## Spp SD07518p in Drosophila melanogaster [Q9VPQ7]

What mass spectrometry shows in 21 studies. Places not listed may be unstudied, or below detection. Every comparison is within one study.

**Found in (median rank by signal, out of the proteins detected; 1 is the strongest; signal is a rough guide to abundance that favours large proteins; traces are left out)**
* prepupa — no. 730 of 6900 (1 study)
* larva — no. 940 of 5100 (2 studies, 700 to 1200)
* S2R+ cells — no. 950 of 4200 (1 study)
* male accessory gland — no. 630 of 1500 (1 study)
* whole body — no. 1100 of 3100 (3 studies, 1000 to 1300)
* flight muscle — no. 1100 of 2200 (1 study)
* testis — no. 2300 of 5700 (1 study)
* midgut — no. 1600 of 2400 (1 study)
* head — no. 2500 of 5300 (3 studies, 1700 to 2900)

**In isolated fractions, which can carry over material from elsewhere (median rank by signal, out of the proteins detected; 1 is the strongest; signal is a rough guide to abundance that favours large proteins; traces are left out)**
* S2 cells, lipid droplets — no. 350 of 4100 (1 study)
* L2-4 cells, final pellet — no. 320 of 3300 (1 study)
* L2-4 cells, membranes — no. 370 of 3900 (1 study)
* L2-4 cells, soluble nuclear extract — no. 470 of 3800 (1 study)
* Kc167 cells, nucleus — no. 500 of 3600 (1 study)
* L2-4 cells, chromatin — no. 670 of 3400 (1 study)
* embryo, nucleus — no. 940 of 3600 (1 study)

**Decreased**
* P. entomophila infection (16 h) vs uninfected — dissected guts of adult male Drosophila melanogaster — 1.8× (n=5)
* P. entomophila infection (16 h) vs uninfected — dissected guts of adult female Drosophila melanogaster — 1.6× (n=5)

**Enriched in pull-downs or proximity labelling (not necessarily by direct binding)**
* Golgi Mgat2-TurboID vs cytosolic V5-TurboID labeling — NeutrAvidin pull-downs of biotinylated proteins from fat body of Drosophila melanogaster larvae 6 h after wing imaginal disc ablation — 50× (n=3)
* ER BirA*G3-ER vs cytosolic V5-TurboID labeling — NeutrAvidin pull-downs of biotinylated proteins from fat body of Drosophila melanogaster larvae 6 h after wing imaginal disc ablation — 74× (n=3)
* Golgi Mgat2-TurboID vs lacZ without TurboID — NeutrAvidin pull-downs of biotinylated proteins from fat body of Drosophila melanogaster larvae 6 h after wing imaginal disc ablation — 67× (n=3)
* Golgi Mgat2-TurboID vs cytosolic V5-TurboID labeling — NeutrAvidin pull-downs of biotinylated proteins from fat body of Drosophila melanogaster larvae 0 h after wing imaginal disc ablation — 100× (n=3); this study has 4 more such comparisons
* Shu-FLAG pull-down vs luciferase-FLAG pull-down — anti-FLAG pull-downs from Drosophila melanogaster OSCs expressing Shu-FLAG vs anti-FLAG pull-downs from Drosophila melanogaster OSCs expressing luciferase-FLAG — quantified only in Shu-FLAG (n=3)
* dSTING-MiniTurbo pull-down vs EGFP control — streptavidin pull-downs of biotinylated proteins from Drosophila S2 cells — 2.1× (n=6)

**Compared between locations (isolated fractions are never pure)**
* jump muscle vs flight muscle — Drosophila melanogaster — 1.5× higher (n=2)